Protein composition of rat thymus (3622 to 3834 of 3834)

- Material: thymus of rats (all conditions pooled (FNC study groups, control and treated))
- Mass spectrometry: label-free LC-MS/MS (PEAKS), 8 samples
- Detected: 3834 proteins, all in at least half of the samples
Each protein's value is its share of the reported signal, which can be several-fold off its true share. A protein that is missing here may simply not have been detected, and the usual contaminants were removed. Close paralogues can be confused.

gene_name,protein_id,protein,abundance (ppm),detected_in
Cav1,Q2IBC6,Caveolin,2.8,4/8
Tmem41b,Q5FVN2,Transmembrane protein 41B,2.8,6/8
Rab3ip,A0A0G2K1B4,Rab-3A-interacting protein,2.8,4/8
B4galnt1,Q10468,"Beta-1,4 N-acetylgalactosaminyltransferase 1",2.8,4/8
Zng1,Q99MB4,Zinc-regulated GTPase metalloprotein activator 1,2.8,5/8
Trim21,D4ACF2,Tripartite motif protein 21 (Predicted) isoform CRA_a,2.8,5/8
Wdr47,G3V9M3,WD repeat domain 47,2.8,6/8
Irf8,Q5NUI4,Interferon regulatory factor 8,2.8,4/8
Mgll,Q8R431,Monoglyceride lipase,2.8,5/8
Pacs2,D3ZJG4,Phosphofurin acidic cluster sorting protein 2,2.8,6/8
Abcc1,E9PT28,ABC-type glutathione-S-conjugate transporter,2.8,6/8
Ciao2b,D3Z8Q7,Cytosolic iron-sulfur assembly component 2B,2.7,4/8
Gpn3,Q6R518,GPN-loop GTPase 3,2.7,6/8
Nfkbie,Q6P780,NFKB inhibitor epsilon,2.7,6/8
Dguok,A0A0G2K478,Deoxyguanosine kinase,2.7,4/8
M0RA79,M0RA79,Ig-like domain-containing protein,2.7,4/8
Med16,A0A0G2K2K5,Mediator of RNA polymerase II transcription subunit 16,2.7,4/8
Ints10,A0A0G2K8E5,Integrator complex subunit 10,2.7,6/8
Cdca7l,A0A0G2K8U6,Cell division cycle-associated 7-like protein,2.7,8/8
D3ZT78,D3ZT78,40S ribosomal protein S2,2.7,4/8
Sirt5,Q68FX9,"NAD-dependent protein deacylase sirtuin-5, mitochondrial",2.7,5/8
Wdr43,G3V920,WD repeat-containing protein 43,2.7,7/8
Snx9,M0R9L3,Sorting nexin,2.7,5/8
Ugt1a7c,Q6T5E8,UDP-glucuronosyltransferase,2.7,8/8
Cdc42bpb,A0A0G2KB58,Non-specific serine/threonine protein kinase,2.7,8/8
Suds3,M0RBT5,SDS3 homolog SIN3A corepressor complex component,2.6,4/8
Nqo1,P05982,NAD(P)H dehydrogenase [quinone] 1,2.6,4/8
Xpc,D4A3D8,XPC complex subunit DNA damage recognition and repair factor,2.6,4/8
Scaf11,D4ABH1,SR-related CTD-associated factor 11,2.6,4/8
Fam160b1,D4A3I5,Family with sequence similarity 160 member B1,2.6,5/8
Mcrs1,Q5BJR5,Microspherule protein 1,2.6,5/8
Cep97,D4AC95,Centrosomal protein 97,2.6,4/8
Zmym4,D4A069,Zinc finger MYM-type-containing 4,2.6,7/8
Bmp2k,F1M7M4,BMP-2-inducible kinase,2.6,4/8
Lrrc20,A0A0G2K395,Leucine-rich repeat-containing 20,2.6,5/8
Mtx2,Q5U1Z9,Metaxin 2,2.6,4/8
Rbm4b,Q64LC9,RNA-binding protein 4B,2.6,4/8
Dock7,F1LRS2,Dedicator of cytokinesis 7,2.6,7/8
Stk39,O88506,STE20/SPS1-related proline-alanine-rich protein kinase,2.6,5/8
Ptgfrn,F1M790,Prostaglandin F2 receptor negative regulator,2.6,8/8
Prp4k,Q5RKH1,Serine/threonine-protein kinase PRP4 homolog,2.6,4/8
Abraxas1,G3V696,BRCA1-A complex subunit Abraxas 1,2.6,5/8
Nol6,A0A096MKG2,Nucleolar protein 6,2.5,4/8
Gnl2,Q4KLJ3,Nucleolar GTP-binding protein 2,2.5,6/8
Tbc1d10c,B1H212,Similar to DKFZP434P1750 protein (Predicted),2.5,5/8
Mlh1,F1LSD8,DNA mismatch repair protein Mlh1,2.5,6/8
Nbn,G3V766,Nibrin,2.5,5/8
Abr,A0A0G2JZZ7,Active breakpoint cluster region-related protein,2.5,4/8
Actr1b,B2RYJ7,ARP1 actin-related protein 1 homolog B (Yeast),2.5,5/8
Rfx5,D3ZHD7,Regulatory factor X 5 (Influences HLA class II expression) (Predicted),2.5,5/8
Nsun6,B1WC69,NOL1/NOP2/Sun domain family member 6 (Predicted),2.4,5/8
Cog1,B5DFI1,Conserved oligomeric Golgi complex subunit 1,2.4,4/8
Coq5,Q4G064,"2-methoxy-6-polyprenyl-1,4-benzoquinol methylase, mitochondrial",2.4,4/8
Cnot4,Q498M7,CCR4-NOT transcription complex subunit 4,2.4,4/8
Faah,P97612,Fatty-acid amide hydrolase 1,2.4,5/8
Mrpl53,B2RYW4,39S ribosomal protein L53 mitochondrial,2.4,4/8
Calcoco1,Q66HR5,Calcium-binding and coiled-coil domain-containing protein 1,2.4,4/8
Usp11,Q5D006,Ubiquitin carboxyl-terminal hydrolase 11,2.4,5/8
LOC100909664,D3ZET9,Centrosomal protein 170,2.4,8/8
Pten,O54857,"Phosphatidylinositol 3,4,5-trisphosphate 3-phosphatase and dual-specificity protein phosphatase PTEN",2.4,4/8
Pus1,B1WBN5,Pseudouridine synthase 1 isoform CRA_b,2.4,4/8
Ube2f,Q5U203,NEDD8-conjugating enzyme UBE2F,2.4,4/8
Scyl2,D4A1Y0,SCY1-like pseudokinase 2,2.4,4/8
Prkag2,A0A140UHX4,Protein kinase AMP-activated non-catalytic subunit gamma 2,2.3,4/8
Lamc1,F1MAA7,Laminin subunit gamma 1,2.3,6/8
Ddx52,Q5FWY7,RNA helicase,2.3,5/8
Pum2,A0A0G2K8F9,Pumilio RNA-binding family member 2,2.3,4/8
Wdr89,Q5FVP5,WD repeat-containing protein 89,2.3,7/8
Sirpa,P97710,Tyrosine-protein phosphatase non-receptor type substrate 1,2.3,5/8
Strada,Q7TNZ6,STE20-related kinase adapter protein alpha,2.3,4/8
Shcbp1,A0A0G2K2J0,SHC-binding and spindle-associated 1,2.3,5/8
Rab24,A0A096MKB0,Max dimerization protein 3,2.3,5/8
Heatr3,D3ZV81,HEAT repeat-containing 3,2.3,6/8
Cmc4,A0A0G2K2W2,C-X9-C motif-containing 4,2.3,5/8
Ep300,A0A0G2QC09,E1A binding protein p300 isoform CRA_b,2.3,6/8
Znrf2,M0RBD9,Zinc and ring finger 2,2.3,4/8
Sdf2,D4A4H5,Stromal cell derived factor 2 (Predicted) isoform CRA_b,2.3,7/8
Niban2,B4F7E8,Protein Niban 2,2.3,4/8
Raf1,P11345,RAF proto-oncogene serine/threonine-protein kinase,2.3,5/8
Fgfr1op2,Q6TA25,FGFR1 oncogene partner 2 homolog,2.3,4/8
Tacc2,A0A0G2K598,Transforming acidic coiled-coil-containing protein 2,2.3,5/8
Arfgef1,D4A631,Brefeldin A-inhibited guanine nucleotide-exchange protein 1,2.2,5/8
LOC299567,Q5I0H8,LOC299567 protein,2.2,4/8
Runx3,A0A0G2K7T0,Runt-related transcription factor,2.2,4/8
Efr3a,D4ADS9,EFR3 homolog A,2.2,5/8
Taf8,D3ZY89,TBP-associated factor 8,2.2,8/8
Scaf8,Q63623,SR-related and CTD-associated factor 8,2.2,5/8
Nsl1,F1M3N2,NSL1 component of MIS12 kinetochore complex,2.2,4/8
Pcm1,A0A0G2K0X1,Pericentriolar material 1,2.2,6/8
Mfap2,D3Z952,Microfibril-associated protein 2,2.2,6/8
Rbp4,B2RZC1,Retinol-binding protein,2.2,4/8
Ube3c,D3ZHB7,HECT-type E3 ubiquitin transferase,2.1,4/8
Dcaf5,G3V6K4,DDB1 and CUL4-associated factor 5,2.1,8/8
Denr,B0BNB2,Density-regulated protein,2.1,5/8
Polr3c,Q5XIL3,DNA-directed RNA polymerase III subunit RPC3,2.1,4/8
Gins4,G3V8B5,DNA replication complex GINS protein SLD5,2.1,5/8
Rab27b,Q99P74,Ras-related protein Rab-27B,2.1,4/8
Trim27,B5DFI5,Trim27 protein,2.1,6/8
Tgfb1,P17246,Transforming growth factor beta-1 proprotein,2.1,5/8
Mfn2,Q8R500,Mitofusin-2,2.1,5/8
Mycbp2,D4A2D3,RCR-type E3 ubiquitin transferase,2.1,5/8
Mrpl28,D3ZJY1,39S ribosomal protein L28 mitochondrial,2,5/8
RGD1563231,M0RCN6,Similar to immunoglobulin kappa-chain VK-1,2,4/8
Sfswap,A0A1W2Q681,Splicing factor suppressor of white-apricot homolog,2,4/8
Rab43,Q53B90,Ras-related protein Rab-43,2,4/8
Upf2,D3ZT03,UPF2 regulator of nonsense mediated mRNA decay,2,5/8
Fndc3a,D3ZEA0,Fibronectin type III domain containing 3a (Predicted) isoform CRA_a,2,4/8
Bod1l1,M0RC54,Biorientation of chromosomes in cell division 1-like 1,2,5/8
Mrps26,Q9EPJ3,Small ribosomal subunit protein mS26,2,4/8
Elf2,Q5XIT5,E74-like ETS transcription factor 2,2,5/8
Acd,Q4FZR5,Adrenocortical dysplasia protein homolog,2,4/8
Alg5,Q4QQS6,Dolichyl-phosphate beta-glucosyltransferase,2,4/8
Myh11,E9PTU4,Myosin-11,1.9,4/8
Gpkow,G3V8Z3,G patch domain and KOW motifs,1.9,5/8
Gys1,A2RRU1,"Glycogen [starch] synthase, muscle",1.9,4/8
Anapc11,D3ZXH8,Anaphase-promoting complex subunit 11,1.9,5/8
Hpse,Q71RP1,Heparanase,1.9,4/8
Plod3,Q5U367,Multifunctional procollagen lysine hydroxylase and glycosyltransferase LH3,1.9,5/8
O55006,O55006,Protein RoBo-1,1.9,5/8
Tbc1d4,D3Z881,TBC1 domain family member 4,1.9,4/8
Akap17a,B2RYB9,LOC288526 protein,1.9,4/8
Ctc1,D4A261,CST complex subunit CTC1,1.9,4/8
Tbcel,Q5PQJ7,Tubulin-specific chaperone cofactor E-like protein,1.9,4/8
Kdm4a,A0A0G2K5I7,[Histone H3]-trimethyl-L-lysine(9) demethylase,1.8,4/8
Nedd1,D3ZAH3,NEDD1 gamma-tubulin ring complex targeting factor,1.8,6/8
Krt19,Q63279,"Keratin, type I cytoskeletal 19",1.8,4/8
Scrn2,Q6AYR8,Secernin-2,1.8,7/8
Rpp40,Q5BK64,Ribonuclease P protein subunit p40,1.8,5/8
Casc3,G3V793,Protein CASC3,1.8,5/8
Epc1,D4A6E4,Enhancer of polycomb homolog 1,1.8,4/8
Scfd2,Q5U2R9,Sec1 family domain-containing 2,1.8,7/8
Vps53,B4F763,Vacuolar protein sorting-associated protein 53 homolog,1.8,4/8
Top3b,D4A9Z2,DNA topoisomerase,1.8,5/8
Irag2,F1M1R8,Lymphoid-restricted membrane protein,1.8,4/8
Supv3l1,Q5EBA1,"ATP-dependent RNA helicase SUPV3L1, mitochondrial",1.8,4/8
Mrpl27,D3ZTW8,Mitochondrial ribosomal protein L27,1.8,4/8
Mrpl13,Q5XFW4,Mitochondrial ribosomal protein L13,1.7,4/8
Ncdn,O35095,Neurochondrin,1.7,8/8
Cpped1,Q66H71,Serine/threonine-protein phosphatase CPPED1,1.7,5/8
D4A4L6,D4A4L6,Ig-like domain-containing protein,1.7,4/8
Znf148,Q62806,Zinc finger protein 148,1.6,4/8
Cep55,Q4V7C8,Centrosomal protein of 55 kDa,1.6,4/8
Cactin,A1L014,Cactin,1.6,4/8
Ppp1r9b,O35274,Neurabin-2,1.6,6/8
Orc1,G3V768,Origin recognition complex subunit 1,1.6,4/8
Inf2,E9PT22,Inverted formin FH2 and WH2 domain containing,1.6,4/8
Map4k1,D3Z8I4,Mitogen-activated protein kinase kinase kinase kinase 1,1.6,4/8
Pdlim4,P36202,PDZ and LIM domain protein 4,1.6,4/8
Clptm1,B2RYF6,CLPTM1 regulator of GABA type A receptor forward-trafficking,1.6,4/8
LOC100909750,D3ZGM3,Tyrosine-protein kinase,1.6,5/8
Far1,A0A096MJW2,Fatty acyl-CoA reductase,1.5,4/8
Unk,D3ZV40,Unk zinc finger,1.5,4/8
Hars2,F1M9C9,Histidine--tRNA ligase,1.5,4/8
Impact,Q5GFD9,Protein IMPACT,1.5,4/8
Rcbtb2,Q6P798,RCC1 and BTB domain-containing protein 2,1.5,5/8
Prmt9,D3ZDR5,Protein arginine methyltransferase 9,1.5,5/8
Mrgbp,G3V751,MRG/MORF4L-binding protein,1.5,4/8
Sec24d,G3V9S9,SEC24 homolog D COPII coat complex component,1.5,4/8
Wdr20,D3ZVJ9,WD repeat domain 20,1.4,4/8
Riok3,D3ZND9,Serine/threonine-protein kinase RIO3,1.4,4/8
Dhrs1,Q6AXY8,Dehydrogenase/reductase (SDR family) member 1,1.4,4/8
Cobll1,F1M124,Cordon-bleu WH2 repeat protein-like 1,1.4,4/8
Ndc80,F7F189,Kinetochore protein Hec1,1.4,4/8
Gga3,A0A0G2JV04,ADP-ribosylation factor-binding protein GGA3,1.3,4/8
Mpp6,B5DFE0,Membrane palmitoylated protein 6,1.3,4/8
Tlk1,A0A0G2K920,Tousled-like kinase 1,1.3,6/8
LOC103690017,A0A096MK96,Serine/threonine-protein kinase tousled-like 1,1.3,6/8
Rxra,Q05343,Retinoic acid receptor RXR-alpha,1.3,4/8
Dock5,F1LVA9,Dedicator of cytokinesis 5,1.3,4/8
Ptgr1,P97584,Prostaglandin reductase 1,1.3,4/8
Mrps25,Q4QR80,Small ribosomal subunit protein mS25,1.3,4/8
Nsa2,A0A0G2JTL8,Ribosome biogenesis protein NSA2 homolog,1.3,6/8
Rai14,Q5U312,Ankycorbin,1.3,5/8
Mroh1,A0A0G2JV05,Maestro heat-like repeat family member 1,1.3,4/8
Mcam,Q9EPF2,Cell surface glycoprotein MUC18,1.3,6/8
Lamc2,F1LRH4,Laminin subunit gamma 2,1.2,4/8
Kif3a,A0A0G2JUD6,Kinesin-like protein,1.2,6/8
AABR07065814.2,F1LZ11,Ig-like domain-containing protein,1.2,4/8
Ccdc88a,D3ZYD7,Coiled coil domain-containing 88A,1.2,5/8
Phactr4,M0R7T1,Phosphatase and actin regulator 4,1.2,8/8
Wdr46,Q6MGC3,BING4 protein,1.2,5/8
Zfp787,D3ZDN6,Similar to TTF-I interacting peptide 20,1.2,4/8
Nme4,D3ZMT9,Nucleoside diphosphate kinase,1.2,5/8
Cbx2,M0RE14,Chromobox 2,1.2,6/8
Bcs1l,Q5XIM0,BCS1-like protein,1.1,4/8
Ankrd11,D3ZSU6,Ankyrin repeat domain 11,1.1,7/8
Fam210a,Q5XIJ4,Protein FAM210A,1.1,4/8
Zscan22,D4ADL6,Zinc finger and SCAN domain-containing 22,1.1,4/8
Aftph,D3ZQQ1,Aftiphilin,1.1,4/8
Adar,P55266,Double-stranded RNA-specific adenosine deaminase,1,4/8
Trmt10a,Q4KLI2,tRNA methyltransferase 10 homolog A,1,4/8
Cdkn2d,Q6P4Z7,Similar to cyclin-dependent kinase inhibitor 2D,1,5/8
Orc3,F1LSH3,Origin recognition complex subunit 3,1,4/8
Kdsr,D3Z9P1,3-ketodihydrosphingosine reductase,0.99,4/8
Ccna2,A0A0G2JVY9,Cyclin A2,0.98,4/8
Nacc1,O35260,Nucleus accumbens-associated protein 1,0.97,4/8
Sec24a,D3ZZA8,SEC24 homolog A COPII coat complex component,0.96,4/8
Synpo2,D4A702,Synaptopodin-2,0.95,5/8
Synpo,B1VKB4,Synaptopodin,0.95,4/8
Atp2b4,Q64542,Plasma membrane calcium-transporting ATPase 4,0.93,4/8
Rnf14,Q3ZAU6,RBR-type E3 ubiquitin transferase,0.93,4/8
Clip2,G3V949,CAP-Gly domain-containing linker protein 2,0.84,4/8
Wdtc1,D4A7Z0,WD and tetratricopeptide repeats 1,0.81,4/8
Ahdc1,D4A5R3,AT hook DNA-binding motif -containing 1,0.81,4/8
Wdr81,D4A929,WD repeat-containing protein 81,0.79,4/8
Usf2,A0A0G2K3J3,Upstream stimulatory factor 2,0.77,4/8
Rrp8,Q5U4F0,Ribosomal RNA-processing protein 8,0.74,4/8
Traf4,B1WC90,TNF receptor-associated factor,0.73,5/8
Fcf1,Q1RP75,FCF1 rRNA-processing protein,0.72,4/8
Pkp3,D3ZJ50,Plakophilin 3,0.71,4/8
Rag1,G3V6K9,V(D)J recombination-activating protein 1,0.67,4/8
Maoa,P21396,Amine oxidase [flavin-containing] A,0.66,4/8
Tradd,D3ZZC5,Tumor necrosis factor receptor type 1-associated DEATH domain protein,0.54,5/8